Eggerthella lenta Valencia culture supernatant versus uninoculated EDM1 medium, no added acetate, 50 h

The Valencia strain of Eggerthella lenta, a gut Actinobacterium, was cultured anaerobically for 50 hours in defined EDM1 medium lacking added acetate. Its supernatant was compared against uninoculated medium. E. lenta derives energy from arginine, which it converts via citrulline to ornithine.

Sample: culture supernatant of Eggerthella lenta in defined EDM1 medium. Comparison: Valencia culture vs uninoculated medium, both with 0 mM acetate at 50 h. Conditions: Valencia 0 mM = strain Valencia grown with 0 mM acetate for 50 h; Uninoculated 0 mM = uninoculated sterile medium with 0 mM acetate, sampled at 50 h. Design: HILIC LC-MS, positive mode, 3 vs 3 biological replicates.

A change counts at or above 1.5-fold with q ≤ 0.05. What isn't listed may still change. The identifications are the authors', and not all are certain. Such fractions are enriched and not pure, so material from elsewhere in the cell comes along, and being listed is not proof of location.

Of 87 compounds compared, 7 were higher and none lower in “Valencia 0 mM” than in “Uninoculated 0 mM”.

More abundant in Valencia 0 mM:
Metabolite	Fold change	Same direction in	q
Citrulline	62x	3/3	0.002
Ornithine	58x	3/3	0.004
Glutamine	3.7x	3/3	0.004
Homocitrulline	3.6x	3/3	0.0006
Glutamic acid	2.8x	3/3	0.02
Dimethylarginine	1.9x	3/3	0.03

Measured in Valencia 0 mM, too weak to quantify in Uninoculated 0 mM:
Metabolite	Replicates detected
Nicotinamide riboside	3/3

Citrulline and ornithine dominate the increases at about 60-fold each, marking active arginine catabolism. Glutamine, glutamic acid and homocitrulline also rise in the spent medium.